Title: Eukaryotic translation initiation factor 5A (APZ42_027369) in Daphnia magna

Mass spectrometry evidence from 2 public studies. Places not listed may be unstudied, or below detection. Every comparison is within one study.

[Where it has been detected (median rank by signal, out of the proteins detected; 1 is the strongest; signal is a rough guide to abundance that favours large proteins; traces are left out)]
- gut | no. 120 of 5000 (1 study)
- whole body | no. 240 of 4400 (1 study)
- whole organism | no. 200 of 2300 (1 study)